# fabF, 3-oxoacyl-[acyl-carrier-protein] synthase 2 in Bacillus subtilis [O34340]

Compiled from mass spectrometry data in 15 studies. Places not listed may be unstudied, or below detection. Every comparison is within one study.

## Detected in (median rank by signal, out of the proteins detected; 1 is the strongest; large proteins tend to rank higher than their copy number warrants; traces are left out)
* pellicle biofilm [no. 260 of 2500 (1 study)]
* spores [no. 210 of 1500 (2 studies, 140 to 270)]
* cultured cells [no. 240 of 1600 (9 studies, middle half 120 to 270)]
* spores and germinating cells [no. 410 of 1500 (1 study)]

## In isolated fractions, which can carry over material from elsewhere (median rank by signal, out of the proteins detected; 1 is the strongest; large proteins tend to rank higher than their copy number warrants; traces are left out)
* cultured cells, soluble fraction [no. 150 of 1700 (1 study)]
* cultured cells, cytosol [no. 250 of 930 (2 studies, 200 to 300)]

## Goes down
* 3% ethanol (60 min) vs untreated [Bacillus subtilis PY79 wild-type cells]: 1.6× (n=3)
* 3% ethanol (60 min) vs untreated, in stressosome deletion strain [Bacillus subtilis PY79 cells with clean deletion of rsbRA-rsbS and all other stressosome components]: 1.7× (n=3)
* 3% ethanol (60 min) vs untreated, in rsbRA/rsbS stop-codon strain [Bacillus subtilis PY79 cells with stop codons in rsbRA and rsbS and deletion of other stressosome components]: 1.7× (n=3)
* 60 min at 54 °C vs before heat shock, wild type [Bacillus subtilis cultures grown in LB medium at 37 °C]: 1.9× (n=3)